== Drosophila melanogaster Coronin (pod1) [D6W4T8] ==

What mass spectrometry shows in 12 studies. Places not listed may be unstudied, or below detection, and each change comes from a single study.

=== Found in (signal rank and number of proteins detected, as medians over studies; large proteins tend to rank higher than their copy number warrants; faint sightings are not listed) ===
S2 cells: rank 580 of 1400 (1 study)
S2 cells (Drosophila melanogaster with Cricket paralysis virus): rank 640 of 1400 (1 study)
testis: rank 1300 of 5700 (1 study)
prepupa: rank 1800 of 6900 (1 study)
S2R+ cells: rank 1600 of 4200 (1 study)
midgut: rank 1300 of 2400 (1 study)
larva: rank 2100 of 5100 (2 studies, 1800 to 2400)
head: rank 2700 of 5300 (3 studies, 2100 to 2800)

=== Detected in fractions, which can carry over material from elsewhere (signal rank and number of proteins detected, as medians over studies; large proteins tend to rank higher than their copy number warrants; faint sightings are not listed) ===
L2-4 cells, soluble nuclear extract: rank 1000 of 3800 (1 study)

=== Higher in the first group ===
midguts of w1118 Drosophila melanogaster animals; 0 h RPF vs -4 h RPF: 2.1-fold (n=4)

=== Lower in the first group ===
whole third instar Drosophila melanogaster larvae; heterozygous atg2 mutation vs mtDNA mutator alone: 1.6-fold (n=4)
whole third instar Drosophila melanogaster larvae; heterozygous dilp1 mutation vs mtDNA mutator alone: 1.7-fold (n=4)

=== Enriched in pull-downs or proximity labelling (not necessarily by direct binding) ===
NeutrAvidin pull-downs of biotinylated proteins from fat body of Drosophila melanogaster larvae 6 h after wing imaginal disc ablation; cytosolic V5-TurboID vs lacZ without TurboID: 50-fold (n=3)
NeutrAvidin pull-downs of biotinylated proteins from fat body of non-ablated Drosophila melanogaster larvae, sampled at the 0 h time point; cytosolic V5-TurboID vs lacZ without TurboID: 85-fold (n=3)
oligo-dT polyA+ RNA pull-downs from Drosophila S2 cells; formaldehyde crosslinked vs non-crosslinked: 10-fold (n=3)